# GNB1 (G protein subunit beta 1) in Felis catus

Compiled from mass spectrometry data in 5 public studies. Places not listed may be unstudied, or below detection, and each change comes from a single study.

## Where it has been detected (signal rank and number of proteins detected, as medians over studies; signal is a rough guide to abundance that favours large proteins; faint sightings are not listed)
  brain; #41 of 1300 (1 study)
  renal medulla; #530 of 2400 (1 study)
  renal cortex; #610 of 2600 (1 study)
  skeletal muscle; #960 of 2100 (1 study)
  connective tissue; #920 of 1800 (1 study)
  oocytes; #1900 of 3200 (1 study)

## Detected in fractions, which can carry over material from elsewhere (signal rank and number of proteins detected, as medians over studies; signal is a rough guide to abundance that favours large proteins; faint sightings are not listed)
  kidney, amyloid fibril extract; #110 of 390 (1 study)